Title: GTF3C1, General transcription factor 3C polypeptide 1, Homo sapiens (entries 1 to 245 of 737)

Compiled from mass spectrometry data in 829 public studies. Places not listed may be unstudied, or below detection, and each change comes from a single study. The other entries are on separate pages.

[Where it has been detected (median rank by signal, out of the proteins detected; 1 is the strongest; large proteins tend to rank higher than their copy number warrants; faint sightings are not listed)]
- embryoid bodies  #230 of 7200 (1 study)
- D283 Med cells  #310 of 9600 (1 study)
- K029A cells  #270 of 6600 (1 study)
- iPSC-derived neural cells  #330 of 8300 (1 study)
- MEL202 R625G-DEG cells  #340 of 7900 (1 study)
- SUIT-2 cells  #240 of 2500 (1 study)
- KBM-7 cells  #450 of 7500 (1 study)
- NALM-6 cells  #500 of 8100 (1 study)
- OCI-Ly1 cells  #520 of 7900 (1 study)
- A549 cells (Homo sapiens with Simian adenovirus Y25 with Severe acute respiratory syndrome coronavirus 2)  #470 of 6400 (1 study)
- cervical squamous cell carcinoma cells  #520 of 6300 (1 study)
- naive pluripotent stem cells  #460 of 4300 (1 study)
- RCC4 cells  #600 of 6300 (1 study)
- Flp-In 293 cells  #660 of 7700 (1 study)
- iPSC-derived neuronal cells  #670 of 7600 (1 study)
- Huh7 cells (Homo sapiens with MERS coronavirus)  #640 of 6900 (1 study)
- fibroblasts (Homo sapiens with Human betaherpesvirus 5)  #650 of 6900 (1 study)
- TEX cells  #650 of 6800 (1 study)
- embryonic stem cells  #670 of 7200 (5 studies, 330 to 3100)
- HEK293 Flp-In cells  #740 of 8400 (1 study)
- 293T cells (Homo sapiens with Severe acute respiratory syndrome coronavirus 2)  #760 of 7600 (1 study)
- stem cell-derived cerebral organoids  #660 of 5600 (1 study)
- A549 cells (Homo sapiens with Human adenovirus C serotype 5)  #660 of 5600 (1 study)
- A-498 cells  #770 of 7400 (1 study)
- endothelial colony forming cells  #830 of 8300 (1 study)
- NCI-H929 cells  #840 of 8500 (1 study)
- ARPE-19 cells  #840 of 8300 (1 study)
- NCI-H1568 cells  #790 of 7200 (1 study)
- JJN-3 cells  #870 of 8400 (1 study)
- CHP-212 cells  #420 of 1900 (1 study)
- cancer cell lines  #810 of 6900 (2 studies, 610 to 1000)
- SNU-C5 cells (Homo sapiens with Escherichia coli)  #950 of 9100 (1 study)
- 1321N1 cells  #1000 of 11000 (1 study)
- MCF7 and T47D cells  #870 of 7400 (1 study)
- MO3.13 cells  #510 of 2400 (2 studies, 430 to 590)
- HCCLM3 cells  #790 of 5800 (1 study)
- mammary xenograft tumor (Homo sapiens with Mus musculus)  #940 of 8100 (1 study)
- BT-20 cells  #950 of 8100 (1 study)
- pancreatic tumor stroma  #460 of 1900 (1 study)
- SK-MEL-28 cells  #1100 of 11000 (1 study)
- N/TERT-1 keratinocytes  #890 of 6900 (1 study)
- RC-K8 cells  #950 of 7800 (1 study)
- SNU-C5 cells  #960 of 8000 (1 study)
- intestine  #550 of 2600 (1 study)
- DKFZ-BT66 cells  #830 of 5700 (1 study)
- KYSE-270 cells  #1000 of 8300 (1 study)
- cultured breast cell line  #950 of 6900 (1 study)
- prostate tumor orthograft (Homo sapiens with Mus musculus)  #620 of 3000 (1 study)
- Huh7 cells (Homo sapiens with SARS coronavirus)  #920 of 6500 (1 study)
- HaCaT cells (Homo sapiens with Human alphaherpesvirus 1)  #870 of 5800 (1 study)
- LS180 cells  #1200 of 11000 (1 study)
- HFFF2 cells (Homo sapiens with Human betaherpesvirus 5)  #960 of 6800 (1 study)
- HT-1080 cells  #1100 of 8200 (3 studies, 870 to 2600)
- KM12L4a cells  #880 of 5600 (1 study)
- DKFZ-BT40 cells  #880 of 5600 (1 study)
- OPM-2 cells  #1100 of 8100 (1 study)
- renal proximal tubular epithelial cells  #1000 of 7500 (1 study)
- renal proximal tubular epithelial cells (Homo sapiens with BK polyomavirus)  #1000 of 7500 (1 study)
- 1BR3-hTERT cells  #1000 of 7400 (1 study)
- CuFi-5 cells  #740 of 3700 (1 study)
- LP-1 cells  #1100 of 8100 (1 study)
- cardiac fibroblasts  #800 of 3900 (1 study)
- iPS cells  #750 of 3400 (5 studies, 660 to 2800)
- SU.86.86 cells  #1100 of 7900 (1 study)
- foreskin fibroblasts  #1100 of 7200 (1 study)
- TIG-3 cells  #1100 of 6700 (1 study)
- NT2-D1 cells  #910 of 4800 (1 study)
- induced pluripotent stem cells  #1100 of 7700 (15 studies, middle half 960 to 1500)
- NBL-S cells  #830 of 3900 (1 study)
- iPSC-derived cardiac cells  #1100 of 6800 (1 study)
- CHME3 cells  #820 of 3800 (1 study)
- A549-hACE2 cells (Homo sapiens with Severe acute respiratory syndrome coronavirus 2)  #1100 of 6700 (1 study)
- urothelial cells (Homo sapiens with BK polyomavirus)  #1200 of 7500 (1 study)
- cultured cancer cells  #1200 of 8300 (1 study)
- Flp-In T-REx 293 cells  #1200 of 8300 (1 study)
- urothelial cells  #1200 of 7500 (1 study)
- MD55A3 cells  #1200 of 7700 (1 study)
- LNCaP AI cells  #1100 of 6700 (1 study)
- A549-hACE2 cells  #1100 of 6700 (1 study)
- MDA-MB-231-LM2 cells  #1000 of 5600 (1 study)
- MCF-7 cells  #1100 of 5900 (23 studies, middle half 790 to 1800)
- Hep3B2.1-7 cells  #1100 of 6600 (1 study)
- Huh7 cells (Homo sapiens with Severe acute respiratory syndrome coronavirus 2)  #1100 of 5900 (2 studies, 790 to 1400)
- giant cell tumor of bone cells  #1200 of 7000 (1 study)
- SNU-423 cells  #1200 of 6600 (1 study)
- osteosarcoma cells  #1200 of 7100 (1 study)
- hair shaft  #300 of 440 (1 study)
- SH-SY5Y cells  #1300 of 7500 (13 studies, middle half 980 to 2400)
- HFFF-TERT fibroblasts (Homo sapiens with Human betaherpesvirus 5)  #1200 of 7000 (2 studies, 1100 to 1400)
- low-grade serous ovarian cancer cells  #850 of 3400 (1 study)
- GP2d cells  #1100 of 6200 (1 study)
- LS1034 cells  #1300 of 7900 (1 study)
- IGROV1 cells  #1100 of 5200 (1 study)
- H441 cells  #1300 of 7600 (3 studies, 980 to 1600)
- NLF cells  #900 of 3600 (1 study)
- HAP1 cells  #1300 of 7000 (12 studies, middle half 640 to 1800)
- SaOS-2 cells  #1100 of 5400 (2 studies, 1000 to 1200)
- T2 cells  #1000 of 4700 (1 study)
- 293T cells  #1100 of 5400 (2 studies, 760 to 1500)
- PNT1A cells  #1100 of 5300 (1 study)
- fibroblasts (Homo sapiens with Murine respirovirus)  #1300 of 7300 (1 study)
- GSC456 glioblastoma stem cells  #1300 of 7000 (1 study)
- BE(2)-C cells  #1200 of 5400 (2 studies, 1100 to 1200)
- SUM159PT cells  #1300 of 6000 (4 studies, 550 to 2900)
- SK-BR-3 cells  #1200 of 5600 (1 study)
- A549 cells (Homo sapiens with Influenza B virus)  #1200 of 5300 (1 study)
- OVCAR-8 cells  #1300 of 6300 (2 studies, 950 to 1700)
- TT cells  #1500 of 8100 (1 study)
- COR-L24 cells  #1500 of 8500 (1 study)
- THP-1 macrophages (Homo sapiens with Vaccinia virus)  #1400 of 7200 (1 study)
- HaCaT cells  #1500 of 8400 (3 studies, 790 to 3300)
- hESC-derived organoids  #1400 of 7200 (1 study)
- NB1 cells  #1600 of 8300 (2 studies, 510 to 2600)
- RH36 cells  #1100 of 4300 (1 study)
- 1411H cells  #800 of 2100 (1 study)
- MDA-MB-468 cells  #1400 of 6200 (4 studies, 580 to 2100)
- iPSC-derived retinal pigment epithelium  #1500 of 7600 (1 study)
- pancreatic tumor epithelium  #1000 of 3200 (1 study)
- MAST109 cells  #1700 of 8700 (1 study)
- medulloblastoma  #1600 of 7700 (2 studies, 1400 to 1700)
- SCC13 cells  #1200 of 4400 (1 study)
- A2780 cells  #1500 of 7300 (3 studies, 1200 to 2800)
- bone marrow mesenchymal stem cells  #1500 of 7100 (1 study)
- neural stem cells  #1700 of 8400 (2 studies, 1600 to 1800)
- H9 embryonic stem cells  #1200 of 4600 (1 study)
- HPAC cells  #1400 of 6100 (1 study)
- A549 cells (Homo sapiens with Influenza A virus)  #1500 of 7100 (4 studies, 450 to 3800)
- trophectoderm-like cells  #1700 of 8600 (1 study)
- gastric cancer cell lines  #1600 of 7500 (1 study)
- PSN1 cells  #1700 of 8900 (1 study)
- kidney tubular epithelial cells  #1800 of 9200 (1 study)
- RKO cells  #1400 of 5900 (7 studies, 140 to 2000)
- HFFF2 cells  #1600 of 6700 (1 study)
- Mast97 cells  #1800 of 8700 (1 study)
- HEK293T cells  #1400 of 5500 (40 studies, middle half 940 to 2100)
- A673 cells  #1500 of 5900 (2 studies, 950 to 2000)
- medulloblastoma tumor  #1800 of 8300 (1 study)
- SK-N-BE(2) cells (Homo sapiens with Human alphaherpesvirus 3)  #1400 of 5600 (1 study)
- VM-Cub-1 cells  #960 of 2400 (1 study)
- HBLAK cells  #960 of 2400 (1 study)
- MKL-1 cells (Homo sapiens with Merkel cell polyomavirus)  #1200 of 3900 (1 study)
- umbilical vein endothelial cells  #1600 of 6500 (1 study)
- SF188 cells  #1000 of 2800 (1 study)
- UM-UC-3 cells  #1400 of 5200 (1 study)
- KCNR cells  #1900 of 8700 (1 study)
- A549-ACE2 cells  #1500 of 5700 (3 studies, 480 to 2800)
- JeKo-1 cells  #1500 of 5500 (1 study)
- U1 cells (Homo sapiens with Human immunodeficiency virus 1)  #1600 of 6400 (1 study)
- HEK293T cells (Homo sapiens with Severe acute respiratory syndrome coronavirus 2)  #1500 of 5200 (1 study)
- BT-549 cells  #1700 of 7000 (3 studies, 1400 to 2700)
- U251 cells  #1700 of 6600 (2 studies, 580 to 2800)
- SW1710 cells  #1000 of 2500 (1 study)
- tumor  #1600 of 6200 (1 study)
- KM12 cells  #1500 of 5500 (2 studies, 1100 to 2000)
- HMC3 cells  #1800 of 8100 (2 studies, 1100 to 2600)
- CD34+ hematopoietic stem/progenitor cells  #1700 of 7000 (1 study)
- Ewing sarcoma xenograft tumors (Homo sapiens with Mus musculus)  #1500 of 5600 (1 study)
- Panc 10.05 cells  #1500 of 5500 (1 study)
- NIH:OVCAR-3 cells  #1500 of 4900 (1 study)
- U-87 MG cells  #1800 of 7400 (3 studies, 1400 to 3200)
- A549-ACE2 cells (Homo sapiens with Severe acute respiratory syndrome coronavirus 2)  #1600 of 5700 (3 studies, 540 to 2700)
- induced neurons  #1700 of 6700 (4 studies, 710 to 2200)
- epithelial cells  #1100 of 2900 (1 study)
- VCaP cells  #1700 of 6300 (2 studies, 1100 to 2200)
- MOLT-4 cells  #1600 of 5600 (2 studies, 1200 to 1900)
- RMG-1 cells  #1100 of 2500 (1 study)
- glioma stem cells  #1900 of 8500 (2 studies, 380 to 3500)
- Calu-3 cells (Homo sapiens with Severe acute respiratory syndrome coronavirus 2)  #1800 of 7400 (4 studies, 760 to 3200)
- ovarian clear cell carcinoma cells  #1700 of 6100 (1 study)
- ML-2 cells  #1600 of 5800 (1 study)
- 451Lu cells  #1300 of 4000 (1 study)
- KG-1 cells  #1700 of 6000 (1 study)
- fibroblasts (Homo sapiens with human cytomegalovirus)  #1800 of 6600 (1 study)
- HEK293 cells  #1700 of 6100 (43 studies, middle half 1300 to 2100)
- fibroblasts  #1800 of 7000 (4 studies, 1200 to 2800)
- T-ALL cells  #1900 of 7500 (1 study)
- SCaBER cells  #1600 of 5400 (1 study)
- THP-1 cells  #1700 of 6000 (11 studies, middle half 1200 to 2400)
- OE33 cells  #1500 of 4600 (2 studies, 1000 to 1900)
- Caco-2 cells  #1600 of 5200 (5 studies, 700 to 2000)
- U2OS cells  #1600 of 5200 (18 studies, middle half 1200 to 2500)
- mesangial cells  #1800 of 6800 (1 study)
- SW480 and SW620 cells  #1300 of 3700 (1 study)
- SK-N-BE(2) cells  #1800 of 6600 (2 studies, 960 to 2600)
- AML blasts  #1700 of 5800 (2 studies, 1300 to 2100)
- U937 cells  #1700 of 6100 (4 studies, 780 to 1900)
- A549 cells  #1800 of 6500 (24 studies, middle half 1200 to 2500)
- pancreatic cancer cells  #1800 of 6300 (3 studies, 830 to 2200)
- LUHMES cells  #1500 of 4700 (2 studies, 1300 to 1700)
- OVSAHO cells  #1600 of 5000 (1 study)
- HL-60 cells  #1700 of 5700 (3 studies, 630 to 2600)
- Hs 578T cells  #1700 of 5600 (2 studies, 1500 to 1900)
- iPSC-derived astrocytes (Homo sapiens with JC polyomavirus)  #2000 of 7600 (1 study)
- Caco-2 cells (Homo sapiens with Severe acute respiratory syndrome coronavirus 2)  #1600 of 5100 (4 studies, 1300 to 2300)
- neural progenitor cells  #2000 of 7300 (3 studies, 640 to 2500)
- MM6 cells  #1800 of 5900 (1 study)
- SKM-1 cells  #1800 of 6000 (1 study)
- KURAMOCHI cells  #1600 of 5100 (1 study)
- SEM cells  #2100 of 8100 (1 study)
- MIA PaCa-2 cells  #1800 of 6100 (8 studies, middle half 1100 to 2700)
- peripheral blood leukemia cells  #1700 of 5600 (3 studies, 1600 to 2100)
- T47D cells  #1800 of 5700 (4 studies, 530 to 2400)
- intracellular in epithelial cells (Pseudomonas aeruginosa with Homo sapiens)  #1500 of 4200 (1 study)
- lentoid bodies  #2200 of 8700 (1 study)
- GAMG cells  #2000 of 7000 (2 studies, 1600 to 2300)
- RD cells  #2100 of 7700 (2 studies, 1300 to 2900)
- SW480 cells  #2000 of 6900 (7 studies, 1000 to 3400)
- iPSC-derived myoblasts  #1800 of 5700 (1 study)
- HD-MB03 cells  #1600 of 4300 (2 studies, 1500 to 1700)
- iPSC-derived midbrain progenitor cells  #2000 of 6700 (1 study)
- peripheral blood AML blasts  #1800 of 5500 (1 study)
- NT2 cells  #1900 of 6100 (2 studies, 1400 to 2400)
- SK-MEL-2 cells  #2000 of 6600 (1 study)
- EOL-1 cells  #1900 of 5900 (1 study)
- WaGa cells (Homo sapiens with Merkel cell polyomavirus)  #1600 of 4200 (1 study)
- HLE-B3 cells  #1700 of 4600 (1 study)
- OCI-AML2 cells  #1900 of 6100 (1 study)
- HEL92.1.7 cells  #1900 of 5800 (1 study)
- HCT116 cells  #1900 of 5700 (28 studies, middle half 1300 to 2100)
- osteoblasts  #2100 of 7100 (1 study)
- PeTa cells  #1500 of 3700 (1 study)
- SD-1 cells  #1900 of 5700 (1 study)
- 22Rv1 cells  #1800 of 5200 (7 studies, 920 to 2300)
- SIG-M5 cells  #1900 of 5800 (1 study)
- Calu-3 cells  #2100 of 7400 (2 studies, 1000 to 3200)
- NCI-H2030 cells  #2000 of 6200 (1 study)
- Ishikawa cells  #1800 of 5400 (2 studies, 960 to 2700)
- lung  #2300 of 8800 (3 studies, 1600 to 2900)
- RS4;11 cells  #1900 of 5800 (1 study)
- HT-29 cells  #2100 of 7100 (6 studies, 310 to 3100)
- AMO-1 cells  #1800 of 5300 (1 study)
- BT-474 cells  #1900 of 5800 (4 studies, 340 to 3000)
- A375 cells  #1900 of 6000 (13 studies, middle half 1300 to 2200)
- organotypic epidermis  #2100 of 6700 (1 study)
- Huh7 cells  #2200 of 7400 (9 studies, middle half 790 to 2200)
- Mono-Mac-6 cells  #2000 of 6000 (1 study)
- PL-21 cells  #1900 of 5700 (1 study)
- midbrain organoids  #2000 of 6300 (1 study)
- KM12C cells  #2100 of 6800 (1 study)
- AsPC-1 cells  #1900 of 5300 (2 studies, 1700 to 2000)
- KG-1a cells  #2000 of 6000 (1 study)
- ES-2 cells  #1800 of 4800 (1 study)
- colorectal cancer organoids  #2000 of 6300 (2 studies, 1500 to 2600)
- tumor pericytes  #1900 of 5600 (1 study)
- iPSC-derived cardiomyocyte differentiation culture  #1700 of 4400 (1 study)